Proteome of a diploid wine yeast (Saccharomyces cerevisiae) grown in an ethanol–arginine–glycine medium [1-495 of 3465]

A diploid wine strain of baker's yeast was grown in a defined medium whose main nutrients were ethanol, arginine and glycine. This medium was designed with a genome-scale metabolic model as a selection environment in which faster growth should be coupled to pathways that feed branched-chain aroma compounds. The cells sampled here are the unevolved parental strain, and whole-cell protein was measured.

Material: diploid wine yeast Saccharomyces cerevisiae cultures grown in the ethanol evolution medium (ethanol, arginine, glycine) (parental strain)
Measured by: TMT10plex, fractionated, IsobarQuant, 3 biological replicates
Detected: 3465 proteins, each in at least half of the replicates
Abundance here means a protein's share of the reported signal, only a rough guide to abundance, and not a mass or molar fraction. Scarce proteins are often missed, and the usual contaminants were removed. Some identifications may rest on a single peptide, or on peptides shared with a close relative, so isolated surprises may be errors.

gene_name,name,amount (%)
OM45,Mitochondrial outer membrane protein OM45,0.79
TEF1,Elongation factor 1-alpha,0.62
ACO1,"Aconitate hydratase, mitochondrial",0.57
MET6,5-methyltetrahydropteroyltriglutamate--homocysteine methyltransferase,0.54
SHM2,"Serine hydroxymethyltransferase, cytosolic",0.48
TDH1,Glyceraldehyde-3-phosphate dehydrogenase 1,0.44
ICL1,Isocitrate lyase,0.44
TPM1,Tropomyosin-1,0.43
HSP104,Heat shock protein 104,0.42
EIS1,Eisosome protein 1,0.42
HSP78,"Heat shock protein 78, mitochondrial",0.41
HSP26,Heat shock protein 26,0.36
HBT1,Protein HBT1,0.35
MET17,Homocysteine/cysteine synthase,0.35
STI1,Heat shock protein STI1,0.34
YGR130C,Uncharacterized protein YGR130C,0.34
STM1,Suppressor protein STM1,0.33
FBA1,Fructose-bisphosphate aldolase,0.33
TIF4631,Eukaryotic initiation factor 4F subunit p150,0.33
RPL4A,Large ribosomal subunit protein uL4A,0.33
LPD1,"Dihydrolipoyl dehydrogenase, mitochondrial",0.32
MLS1,Malate synthase 1,0.32
MIA40,Mitochondrial intermembrane space import and assembly protein 40,0.3
LYS9,"Saccharopine dehydrogenase [NADP(+), L-glutamate-forming]",0.29
PAB1,"Polyadenylate-binding protein, cytoplasmic and nuclear",0.29
IPP1,Inorganic pyrophosphatase,0.29
RPS4A,Small ribosomal subunit protein eS4A,0.27
ABF2,"ARS-binding factor 2, mitochondrial",0.27
RPL13B,Large ribosomal subunit protein eL13B,0.26
SCP160,Protein SCP160,0.26
MSC1,Meiotic sister chromatid recombination protein 1,0.25
BFR1,Nuclear segregation protein BFR1,0.25
PCK1,Phosphoenolpyruvate carboxykinase (ATP),0.25
ATP1,"ATP synthase subunit alpha, mitochondrial",0.25
FMP16,"Protein FMP16, mitochondrial",0.24
SSE1,Heat shock protein homolog SSE1,0.24
ABP1,Actin-binding protein,0.24
ARG4,Argininosuccinate lyase,0.24
ARC1,tRNA-aminoacylation cofactor ARC1,0.23
PDC1,Pyruvate decarboxylase isozyme 1,0.23
FAS2,Fatty acid synthase subunit alpha,0.23
ACS1,Acetyl-coenzyme A synthetase 1,0.23
ARG1,Argininosuccinate synthase,0.22
CDC19,Pyruvate kinase 1,0.22
RPL3,Large ribosomal subunit protein uL3,0.22
SNZ1,Pyridoxal 5'-phosphate synthase subunit SNZ1,0.22
ENO1,Enolase 1,0.22
CPA2,Carbamoyl phosphate synthase arginine-specific large chain,0.22
PGI1,Glucose-6-phosphate isomerase,0.21
HSP60,"Heat shock protein 60, mitochondrial",0.21
DPS1,"Aspartate--tRNA ligase, cytoplasmic",0.21
EFT1,Elongation factor 2,0.21
EDE1,EH domain-containing and endocytosis protein 1,0.21
FAS1,Fatty acid synthase subunit beta,0.21
SOD1,Superoxide dismutase [Cu-Zn],0.21
ENO2,Enolase 2,0.21
RPS15,Small ribosomal subunit protein uS19,0.21
ALA1,"Alanine--tRNA ligase, mitochondrial",0.21
PIM1,"Lon protease homolog, mitochondrial",0.2
EGD1,Nascent polypeptide-associated complex subunit beta-1,0.2
PRB1,Cerevisin,0.2
INH1,"F(1)-ATPase inhibitor IF(1), mitochondrial",0.19
ALD6,"Magnesium-activated aldehyde dehydrogenase, cytosolic",0.19
LYS2,L-2-aminoadipate reductase,0.19
RPN2,26S proteasome regulatory subunit RPN2,0.19
URA2,Multifunctional protein URA2,0.19
ACH1,Acetyl-CoA hydrolase,0.19
ZUO1,Zuotin,0.19
CLC1,Clathrin light chain,0.18
RPG1,Eukaryotic translation initiation factor 3 subunit A,0.18
LAT1,"Dihydrolipoyllysine-residue acetyltransferase component of pyruvate dehydrogenase complex, mitochondrial",0.18
QCR2,"Cytochrome b-c1 complex subunit 2, mitochondrial",0.18
COR1,"Cytochrome b-c1 complex subunit 1, mitochondrial",0.18
TMA19,Translationally-controlled tumor protein homolog,0.18
SSC1,"Import motor subunit, mitochondrial",0.18
CIT1,"Citrate synthase, mitochondrial",0.18
FUM1,"Fumarate hydratase, mitochondrial",0.18
VMA1,V-type proton ATPase catalytic subunit A,0.17
SDH1,"Succinate dehydrogenase [ubiquinone] flavoprotein subunit, mitochondrial",0.17
GLN4,Glutamine--tRNA ligase,0.17
RTN2,Reticulon-like protein 2,0.17
NET1,Nucleolar protein NET1,0.17
RVS161,Reduced viability upon starvation protein 161,0.17
RPL18A,Large ribosomal subunit protein eL18A,0.17
PGK1,Phosphoglycerate kinase,0.17
GCV2,"Glycine dehydrogenase (decarboxylating), mitochondrial",0.17
ACC1,Acetyl-CoA carboxylase,0.17
FUN12,Eukaryotic translation initiation factor 5B,0.16
PFK1,ATP-dependent 6-phosphofructokinase subunit alpha,0.16
AIM9,"Altered inheritance of mitochondria protein 9, mitochondrial",0.16
RPL10,Large ribosomal subunit protein uL16,0.16
UIP4,ULP1-interacting protein 4,0.16
MDH2,"Malate dehydrogenase, cytoplasmic",0.16
NOP56,Nucleolar protein 56,0.16
ATP7,"ATP synthase subunit d, mitochondrial",0.16
ZWF1,Glucose-6-phosphate 1-dehydrogenase,0.16
YFR016C,Uncharacterized protein YFR016C,0.16
"ARG5,6","Protein ARG5,6, mitochondrial",0.16
MET3,Sulfate adenylyltransferase,0.16
LYS12,"Homoisocitrate dehydrogenase, mitochondrial",0.16
TOM70,Mitochondrial import receptor subunit TOM70,0.15
UBA1,Ubiquitin-activating enzyme E1 1,0.15
RPL1A,Large ribosomal subunit protein uL1A,0.15
PAN1,Actin cytoskeleton-regulatory complex protein PAN1,0.15
KRS1,"Lysine--tRNA ligase, cytoplasmic",0.15
GUS1,"Glutamate--tRNA ligase, cytoplasmic",0.15
MTC1,Maintenance of telomere capping protein 1,0.15
SHM1,"Serine hydroxymethyltransferase, mitochondrial",0.15
TKL1,Transketolase 1,0.15
BBC1,Myosin tail region-interacting protein MTI1,0.15
GLN1,Glutamine synthetase,0.15
YDR341C,"Arginine--tRNA ligase, cytoplasmic",0.15
CTT1,Catalase T,0.15
ATP2,"ATP synthase subunit beta, mitochondrial",0.15
YRA1,RNA annealing protein YRA1,0.15
RPL2A,Large ribosomal subunit protein uL2A,0.15
RPS3,Small ribosomal subunit protein uS3,0.15
ALD5,"Aldehyde dehydrogenase 5, mitochondrial",0.15
RPL26B,Large ribosomal subunit protein uL24B,0.15
VAS1,"Valine--tRNA ligase, mitochondrial",0.15
TYS1,"Tyrosine--tRNA ligase, cytoplasmic",0.14
CHC1,Clathrin heavy chain,0.14
NOP58,Nucleolar protein 58,0.14
KAR2,Endoplasmic reticulum chaperone BiP,0.14
ILV3,"Dihydroxy-acid dehydratase, mitochondrial",0.14
ADE17,Bifunctional purine biosynthesis protein ADE17,0.14
THR4,Threonine synthase,0.14
NEW1,[NU+] prion formation protein 1,0.14
DCP2,m7GpppN-mRNA hydrolase,0.14
TIF3,Eukaryotic translation initiation factor 4B,0.14
ERG13,Hydroxymethylglutaryl-CoA synthase,0.14
VPS1,Vacuolar protein sorting-associated protein 1,0.14
PFK2,ATP-dependent 6-phosphofructokinase subunit beta,0.14
SBP1,Single-stranded nucleic acid-binding protein,0.14
ADE12,Adenylosuccinate synthetase,0.14
HIS4,Histidine biosynthesis trifunctional protein,0.14
ASN1,Asparagine synthetase [glutamine-hydrolyzing] 1,0.13
GLT1,Glutamate synthase [NADH],0.13
RPL21A,Large ribosomal subunit protein eL21A,0.13
COY1,Protein CASP,0.13
GRS1,"Glycine--tRNA ligase 1, mitochondrial",0.13
ADK1,Adenylate kinase,0.13
PDC6,Pyruvate decarboxylase isozyme 3,0.13
ALD4,"Potassium-activated aldehyde dehydrogenase, mitochondrial",0.13
AIM21,Altered inheritance of mitochondria protein 21,0.13
ILS1,"Isoleucine--tRNA ligase, cytoplasmic",0.13
IDH1,"Isocitrate dehydrogenase [NAD] subunit 1, mitochondrial",0.13
ILV5,"Ketol-acid reductoisomerase, mitochondrial",0.13
CDC48,Cell division control protein 48,0.13
SSE2,Heat shock protein homolog SSE2,0.13
IMH1,Golgin IMH1,0.13
RPS18A,Small ribosomal subunit protein uS13A,0.13
TPS2,Trehalose-phosphatase,0.13
ASC1,Small ribosomal subunit protein RACK1,0.13
CBF5,H/ACA ribonucleoprotein complex subunit CBF5,0.13
DED81,"Asparagine--tRNA ligase, cytoplasmic",0.13
LSP1,Sphingolipid long chain base-responsive protein LSP1,0.13
CUB1,Cu(2+) suppressing and bleomycin sensitive protein 1,0.13
ADH1,Alcohol dehydrogenase 1,0.13
GUT2,"Glycerol-3-phosphate dehydrogenase, mitochondrial",0.13
NOC2,Nucleolar complex protein 2,0.13
GPM1,Phosphoglycerate mutase 1,0.13
SUI3,Eukaryotic translation initiation factor 2 subunit beta,0.13
VMA10,V-type proton ATPase subunit G,0.13
"DUR1,2",Urea amidolyase,0.12
RPS20,Small ribosomal subunit protein uS10,0.12
KGD2,"Dihydrolipoyllysine-residue succinyltransferase component of 2-oxoglutarate dehydrogenase complex, mitochondrial",0.12
ADE1,Phosphoribosylaminoimidazole-succinocarboxamide synthase,0.12
RAS2,Ras-like protein 2,0.12
ADE57,"Bifunctional purine biosynthetic protein ADE5,7",0.12
SUP35,Eukaryotic peptide chain release factor GTP-binding subunit,0.12
LSC2,"Succinate--CoA ligase [ADP-forming] subunit beta, mitochondrial",0.12
MLP1,Protein MLP1,0.12
MBF1,Multiprotein-bridging factor 1,0.12
BUG1,Binder of USO1 and GRH1 protein 1,0.12
SES1,"Serine--tRNA ligase, cytoplasmic",0.12
CLU1,Clustered mitochondria protein 1,0.12
ADE4,Amidophosphoribosyltransferase,0.12
CRC1,Mitochondrial carnitine carrier,0.12
IDP2,Isocitrate dehydrogenase [NADP] cytoplasmic,0.12
AMS1,Alpha-mannosidase,0.12
YJR096W,Uncharacterized oxidoreductase YJR096W,0.12
CAT2,"Carnitine O-acetyltransferase, mitochondrial",0.12
HOM6,Homoserine dehydrogenase,0.12
CHZ1,Histone H2A.Z-specific chaperone CHZ1,0.11
RPS5,Small ribosomal subunit protein uS7,0.11
SIP18,Protein SIP18,0.11
RPL16B,Large ribosomal subunit protein uL13B,0.11
SEG1,Eisosome protein SEG1,0.11
RPS16A,Small ribosomal subunit protein uS9A,0.11
TIF1,ATP-dependent RNA helicase eIF4A,0.11
SAH1,Adenosylhomocysteinase,0.11
REG1,Resistance to glucose repression protein 1,0.11
VMA4,V-type proton ATPase subunit E,0.11
POR1,Non-selective voltage-gated ion channel 1,0.11
RPS19B,Small ribosomal subunit protein eS19B,0.11
HSP12,12 kDa heat shock protein,0.11
KGD1,"2-oxoglutarate dehydrogenase, mitochondrial",0.11
GLK1,Glucokinase-1,0.11
ETR1,"Enoyl-[acyl-carrier-protein] reductase, mitochondrial",0.11
XRN1,5'-3' exoribonuclease 1,0.11
PET10,Protein PET10,0.11
ACO2,"Homocitrate dehydratase, mitochondrial",0.11
APE3,Aminopeptidase Y,0.11
CAJ1,Protein CAJ1,0.11
BIO2,"Biotin synthase, mitochondrial",0.11
VMA2,V-type proton ATPase subunit B,0.11
TIM50,Mitochondrial import inner membrane translocase subunit TIM50,0.11
CYS4,Cystathionine beta-synthase,0.11
TCB3,Tricalbin-3,0.11
ENT3,Epsin-3,0.11
GPH1,Glycogen phosphorylase,0.11
CRP1,Cruciform DNA-recognizing protein 1,0.11
SSA4,Heat shock protein SSA4,0.11
SAC6,Fimbrin,0.11
GDH1,NADP-specific glutamate dehydrogenase 1,0.11
PRT1,Eukaryotic translation initiation factor 3 subunit B,0.11
TIM44,Mitochondrial import inner membrane translocase subunit TIM44,0.11
PIL1,Sphingolipid long chain base-responsive protein PIL1,0.11
TSL1,Trehalose synthase complex regulatory subunit TSL1,0.1
TIF5,Eukaryotic translation initiation factor 5,0.1
APE2,"Aminopeptidase 2, mitochondrial",0.1
PHB2,Prohibitin-2,0.1
DNM1,Dynamin-related protein DNM1,0.1
LEU1,3-isopropylmalate dehydratase,0.1
NPC2,Phosphatidylglycerol/phosphatidylinositol transfer protein,0.1
RPL11A,Large ribosomal subunit protein uL5A,0.1
TEF4,Elongation factor 1-gamma 2,0.1
SPT5,Transcription elongation factor SPT5,0.1
RPL20A,Large ribosomal subunit protein eL20A,0.1
APE1,Vacuolar aminopeptidase 1,0.1
NTH1,Cytosolic neutral trehalase,0.1
RPS8A,Small ribosomal subunit protein eS8A,0.099
YPR127W,Putative pyridoxal reductase,0.099
MET5,Sulfite reductase [NADPH] subunit beta,0.099
RPL35A,Large ribosomal subunit protein uL29A,0.098
PDH1,Probable 2-methylcitrate dehydratase,0.098
DAK1,Dihydroxyacetone kinase 1,0.097
YDL124W,NADPH-dependent alpha-keto amide reductase,0.097
CDC60,"Leucine--tRNA ligase, cytoplasmic",0.097
ARO1,Pentafunctional AROM polypeptide,0.096
CPR3,"Peptidyl-prolyl cis-trans isomerase C, mitochondrial",0.096
RPP0,Large ribosomal subunit protein uL10,0.096
WTM1,Transcriptional modulator WTM1,0.095
IST2,Increased sodium tolerance protein 2,0.095
ERG6,Sterol 24-C-methyltransferase ERG6,0.095
SYP1,Suppressor of yeast profilin deletion,0.095
MMF1,"Protein MMF1, mitochondrial",0.094
YEF3,Elongation factor 3A,0.094
RPS23A,Small ribosomal subunit protein uS12A,0.093
IDP1,"Isocitrate dehydrogenase [NADP], mitochondrial",0.093
TPI1,Triosephosphate isomerase,0.093
CRN1,Coronin-like protein,0.093
ATP3,"ATP synthase subunit gamma, mitochondrial",0.092
MSC3,Meiotic sister-chromatid recombination protein 3,0.092
CAR2,Ornithine aminotransferase,0.092
GCV1,"Aminomethyltransferase, mitochondrial",0.092
ACT1,Actin,0.092
YNL247W,Cysteine--tRNA ligase,0.091
ADH3,"Alcohol dehydrogenase 3, mitochondrial",0.09
RPS25B,Small ribosomal subunit protein eS25B,0.09
PRO2,Gamma-glutamyl phosphate reductase,0.089
RPL5,Large ribosomal subunit protein uL18,0.088
RPS10B,Small ribosomal subunit protein eS10B,0.088
MPP10,U3 small nucleolar RNA-associated protein MPP10,0.088
SSD1,Protein SSD1,0.088
RPA190,DNA-directed RNA polymerase I subunit RPA190,0.088
TIF4632,Eukaryotic initiation factor 4F subunit p130,0.088
DEF1,RNA polymerase II degradation factor 1,0.088
ATP20,"ATP synthase subunit g, mitochondrial",0.087
LYS4,"Homoaconitase, mitochondrial",0.086
RPS2,Small ribosomal subunit protein uS5,0.086
SSA1,Heat shock protein SSA1,0.086
CAB3,Coenzyme A biosynthesis protein 3,0.086
SIS1,Protein SIS1,0.086
HSP10,"10 kDa heat shock protein, mitochondrial",0.085
ADE6,Phosphoribosylformylglycinamidine synthase,0.085
PET9,"ADP,ATP carrier protein 2",0.084
TPM2,Tropomyosin-2,0.084
ADE13,Adenylosuccinate lyase,0.084
CDC37,Hsp90 co-chaperone Cdc37,0.084
QCR7,"Cytochrome b-c1 complex subunit 7, mitochondrial",0.084
RPL6B,Large ribosomal subunit protein eL6B,0.083
CPS1,Carboxypeptidase S,0.083
YLR257W,Uncharacterized protein YLR257W,0.082
HXK1,Hexokinase-1,0.082
CAM1,Elongation factor 1-gamma 1,0.082
YAT2,Carnitine O-acetyltransferase YAT2,0.081
RPL6A,Large ribosomal subunit protein eL6A,0.08
USO1,Intracellular protein transport protein USO1,0.08
INP53,Polyphosphatidylinositol phosphatase INP53,0.08
YTA12,Mitochondrial inner membrane m-AAA protease component YTA12,0.08
NDE1,"External NADH-ubiquinone oxidoreductase 1, mitochondrial",0.08
NOP13,Nucleolar protein 13,0.08
RPL42A,Large ribosomal subunit protein eL42A,0.08
EDC3,Enhancer of mRNA-decapping protein 3,0.08
GUA1,GMP synthase [glutamine-hydrolyzing],0.079
PGM2,Phosphoglucomutase 2,0.079
NDI1,"Rotenone-insensitive NADH-ubiquinone oxidoreductase, mitochondrial",0.079
ARO4,"Phospho-2-dehydro-3-deoxyheptonate aldolase, tyrosine-inhibited",0.078
TPS3,Trehalose synthase complex regulatory subunit TPS3,0.078
MDG1,Signal transduction protein MDG1,0.078
PUT2,"Delta-1-pyrroline-5-carboxylate dehydrogenase, mitochondrial",0.078
RGA2,Rho-type GTPase-activating protein 2,0.078
ISW1,ISWI chromatin-remodeling complex ATPase ISW1,0.078
TKL2,Transketolase 2,0.077
MDJ1,"DnaJ homolog 1, mitochondrial",0.077
CTR9,RNA polymerase-associated protein CTR9,0.077
CYS3,Cystathionine gamma-lyase,0.077
SDH2,"Succinate dehydrogenase [ubiquinone] iron-sulfur subunit, mitochondrial",0.077
CUE5,Ubiquitin-binding protein CUE5,0.076
LEU2,3-isopropylmalate dehydrogenase,0.076
IST1,Vacuolar protein sorting-associated protein IST1,0.076
EFB1,Elongation factor 1-beta,0.076
GGA1,ADP-ribosylation factor-binding protein GGA1,0.076
CPR1,Peptidyl-prolyl cis-trans isomerase,0.076
NAB3,Nuclear polyadenylated RNA-binding protein 3,0.076
ARB1,ABC transporter ATP-binding protein ARB1,0.076
UBP6,Ubiquitin carboxyl-terminal hydrolase 6,0.075
ARO2,Chorismate synthase ARO2,0.075
SER33,D-3-phosphoglycerate dehydrogenase 2,0.075
TAL1,Transaldolase,0.075
MGE1,"GrpE protein homolog, mitochondrial",0.074
SFA1,S-(hydroxymethyl)glutathione dehydrogenase,0.074
HOM2,Aspartate-semialdehyde dehydrogenase,0.074
PBI2,Protease B inhibitor 2,0.074
PAI3,Protease A inhibitor 3,0.074
TUF1,"Elongation factor Tu, mitochondrial",0.074
CTP1,Tricarboxylate transport protein,0.074
RPL16A,Large ribosomal subunit protein uL13A,0.073
SHP1,UBX domain-containing protein 1,0.073
RPS11A,Small ribosomal subunit protein uS17A,0.073
THS1,"Threonine--tRNA ligase, cytoplasmic",0.073
ZEO1,Protein ZEO1,0.073
SUI2,Eukaryotic translation initiation factor 2 subunit alpha,0.073
AIM41,"Altered inheritance of mitochondria protein 41, mitochondrial",0.072
ARA1,D-arabinose dehydrogenase [NAD(P)+] heavy chain,0.072
HIS7,Imidazole glycerol phosphate synthase hisHF,0.072
CWP1,Cell wall protein CWP1,0.072
RCF1,"Respiratory supercomplex factor 1, mitochondrial",0.072
NMD2,Nonsense-mediated mRNA decay protein 2,0.072
MEF1,"Elongation factor G, mitochondrial",0.072
SRV2,Adenylyl cyclase-associated protein,0.072
TFG1,Transcription initiation factor IIF subunit alpha,0.072
DBP1,ATP-dependent RNA helicase DBP1,0.072
VMA8,V-type proton ATPase subunit D,0.071
RPO21,DNA-directed RNA polymerase II subunit RPB1,0.071
ILV2,"Acetolactate synthase catalytic subunit, mitochondrial",0.071
GLC3,"1,4-alpha-glucan-branching enzyme",0.071
GPD1,Glycerol-3-phosphate dehydrogenase [NAD(+)] 1,0.071
YAT1,Putative mitochondrial carnitine O-acetyltransferase,0.071
RPS24A,Small ribosomal subunit protein eS24A,0.07
MDH1,"Malate dehydrogenase, mitochondrial",0.07
YNL115C,Uncharacterized vacuolar membrane protein YNL115C,0.07
UGP1,UTP--glucose-1-phosphate uridylyltransferase,0.07
EMI2,Putative glucokinase-2,0.07
FPR3,Peptidyl-prolyl cis-trans isomerase,0.07
DUG1,Cys-Gly metallodipeptidase DUG1,0.07
LSC1,"Succinate--CoA ligase [ADP-forming] subunit alpha, mitochondrial",0.07
SSA3,Heat shock protein SSA3,0.069
PMA1,Plasma membrane ATPase 1,0.069
HYR1,Glutathione peroxidase-like peroxiredoxin HYR1,0.069
NIP1,Eukaryotic translation initiation factor 3 subunit C,0.069
NSP1,Nucleoporin NSP1,0.069
PCS60,Oxalate--CoA ligase,0.068
HFD1,Fatty aldehyde dehydrogenase HFD1,0.068
CBP3,"Protein CBP3, mitochondrial",0.068
PUF6,Pumilio homology domain family member 6,0.068
MLP2,Protein MLP2,0.068
TSA1,Peroxiredoxin TSA1,0.068
GLR1,Glutathione reductase,0.068
PDI1,Protein disulfide-isomerase,0.068
GCN1,eIF-2-alpha kinase activator GCN1,0.068
PHB1,Prohibitin-1,0.067
BMH1,Protein BMH1,0.067
DED1,ATP-dependent RNA helicase DED1,0.067
ESF1,Pre-rRNA-processing protein ESF1,0.067
ZTA1,Probable quinone oxidoreductase,0.067
YMR31,"Alpha-ketoglutarate dehydrogenase subunit 4, mitochondrial",0.067
ADE3,"C-1-tetrahydrofolate synthase, cytoplasmic",0.067
RPL9B,Large ribosomal subunit protein uL6B,0.066
BCY1,cAMP-dependent protein kinase regulatory subunit,0.066
CMS1,Protein CMS1,0.066
PHO88,SRP-independent targeting protein 3,0.065
AHP1,Peroxiredoxin AHP1,0.065
NIC96,Nucleoporin NIC96,0.065
NUM1,Nuclear migration protein NUM1,0.065
RPT1,26S proteasome regulatory subunit 7 homolog,0.064
CYB2,L-lactate dehydrogenase (cytochrome),0.064
CAR1,Arginase,0.064
HTB1,Histone H2B.1,0.064
GLO3,ADP-ribosylation factor GTPase-activating protein GLO3,0.064
PYC2,Pyruvate carboxylase 2,0.064
NOP2,25S rRNA (cytosine(2870)-C(5))-methyltransferase,0.063
CBP6,Cytochrome B pre-mRNA-processing protein 6,0.063
TAF12,SAGA complex/transcription factor TFIID complex subunit TAF12,0.063
ADE2,Phosphoribosylaminoimidazole carboxylase,0.063
YCP4,Flavoprotein-like protein YCP4,0.063
THO1,Protein THO1,0.063
BAT2,"Branched-chain-amino-acid aminotransferase, cytosolic",0.063
MCR1,NADH-cytochrome b5 reductase 2,0.063
RPL37A,Large ribosomal subunit protein eL37A,0.063
CBP4,Assembly factor CBP4,0.063
RPL12A,Large ribosomal subunit protein uL11A,0.062
YME2,Mitochondrial escape protein 2,0.062
FMP10,Uncharacterized mitochondrial membrane protein FMP10,0.062
GRX1,Glutaredoxin-1,0.062
PEP4,Saccharopepsin,0.062
BUD27,Bud site selection protein 27,0.062
GGC1,Mitochondrial GTP/GDP carrier protein 1,0.062
GDH3,NADP-specific glutamate dehydrogenase 2,0.062
GSF2,Glucose-signaling factor 2,0.062
RPT2,26S proteasome regulatory subunit 4 homolog,0.062
GDB1,Glycogen debranching enzyme,0.062
SMY2,Protein SMY2,0.061
TMA46,Translation machinery-associated protein 46,0.061
EBP2,rRNA-processing protein EBP2,0.061
TIF11,Eukaryotic translation initiation factor 1A,0.061
HHF1,Histone H4,0.061
RPS6A,Small ribosomal subunit protein eS6A,0.061
SOD2,"Superoxide dismutase [Mn], mitochondrial",0.061
TIM11,"ATP synthase subunit e, mitochondrial",0.061
CMK1,Calcium/calmodulin-dependent protein kinase I,0.06
NAM9,Small ribosomal subunit protein uS4m,0.06
HER1,HMG2-induced ER-remodeling protein 1,0.06
PBP4,Protein PBP4,0.06
PAM16,Mitochondrial import inner membrane translocase subunit TIM16,0.06
SUB1,RNA polymerase II transcriptional coactivator SUB1,0.06
OYE2,NADPH dehydrogenase 2,0.06
LYS20,"Homocitrate synthase, cytosolic isozyme",0.06
INO1,Inositol-3-phosphate synthase,0.06
RPL38,Large ribosomal subunit protein eL38,0.06
NOP14,Nucleolar complex protein 14,0.06
NUP57,Nucleoporin NUP57,0.06
MIS1,"C-1-tetrahydrofolate synthase, mitochondrial",0.06
UTP14,U3 small nucleolar RNA-associated protein 14,0.059
NOP7,Pescadillo homolog,0.059
CMK2,Calcium/calmodulin-dependent protein kinase II,0.059
SEC7,ADP-ribosylation factor guanine nucleotide-exchange factor SEC7,0.059
MRP20,Large ribosomal subunit protein uL23m,0.059
RPL34B,Large ribosomal subunit protein eL34B,0.059
RPS17A,Small ribosomal subunit protein eS17A,0.059
EGD2,Nascent polypeptide-associated complex subunit alpha,0.058
PAT1,Deadenylation-dependent mRNA-decapping factor PAT1,0.058
SER1,Phosphoserine aminotransferase,0.058
BFR2,Protein BFR2,0.058
CPR6,Peptidyl-prolyl cis-trans isomerase CPR6,0.058
NOT5,General negative regulator of transcription subunit 5,0.058
RPS26A,Small ribosomal subunit protein eS26A,0.058
SLA2,Protein SLA2,0.057
HOM3,Aspartokinase,0.057
ITC1,Imitation switch two complex protein 1,0.057
TAF14,Transcription initiation factor TFIID subunit 14,0.057
ARO8,Aromatic/aminoadipate aminotransferase 1,0.057
YPR148C,Uncharacterized protein YPR148C,0.057
AIM24,"Altered inheritance of mitochondria protein 24, mitochondrial",0.057
GLC8,Protein GLC8,0.057
SPA2,Protein SPA2,0.057
HCR1,Eukaryotic translation initiation factor 3 subunit J,0.057
FAA1,Long-chain-fatty-acid--CoA ligase 1,0.056
SEC24,Protein transport protein SEC24,0.056
LSO2,Protein LSO2,0.056
HHT1,Histone H3,0.056
ABF1,ARS-binding factor 1,0.056
KIN1,Serine/threonine protein kinase KIN1,0.056
AIM17,Probable oxidoreductase AIM17,0.056
RTS1,Serine/threonine-protein phosphatase 2A 56 kDa regulatory subunit delta isoform,0.056
ERG20,Farnesyl pyrophosphate synthase,0.056
NUP2,Nucleoporin NUP2,0.055
VMA5,V-type proton ATPase subunit C,0.055
ERG10,Acetyl-CoA acetyltransferase,0.055
RTF1,RNA polymerase-associated protein RTF1,0.055
PEX25,Peroxisomal membrane protein PEX25,0.055
ATP4,"ATP synthase subunit 4, mitochondrial",0.055
SLA1,Actin cytoskeleton-regulatory complex protein SLA1,0.055
MPM1,Mitochondrial peculiar membrane protein 1,0.055
ECM21,Protein ECM21,0.055
TIM9,Mitochondrial import inner membrane translocase subunit TIM9,0.055
ARO3,"Phospho-2-dehydro-3-deoxyheptonate aldolase, phenylalanine-inhibited",0.054
RNA1,Ran GTPase-activating protein 1,0.054
ARP4,Actin-related protein 4,0.054
PSA1,Mannose-1-phosphate guanyltransferase,0.054
SHE10,Outer spore wall assembly protein SHE10,0.054
GLO2,"Hydroxyacylglutathione hydrolase, cytoplasmic isozyme",0.054
RSP5,E3 ubiquitin-protein ligase RSP5,0.054
RAD27,Flap endonuclease 1,0.054
FRA1,Putative Xaa-Pro aminopeptidase FRA1,0.054
RPL14B,Large ribosomal subunit protein eL14B,0.054
SSZ1,Ribosome-associated complex subunit SSZ1,0.054
SEC26,Coatomer subunit beta,0.054
TMA22,Translation machinery-associated protein 22,0.054
GPT2,Glycerol-3-phosphate O-acyltransferase 2,0.053
RBL2,Tubulin-specific chaperone A,0.053
OSH2,Oxysterol-binding protein homolog 2,0.053
RPS14A,Small ribosomal subunit protein uS11A,0.053

Enzymes of the glyoxylate cycle and gluconeogenesis (isocitrate lyase ICL1, malate synthase MLS1, PEP carboxykinase PCK1), together with aconitase ACO1 and acetyl-CoA synthetase ACS1, rank high, as expected when ethanol is the carbon source. Arginine biosynthetic enzymes (ARG1, ARG4, CPA2) and chaperones such as HSP104, HSP78 and HSP26 are also prominent.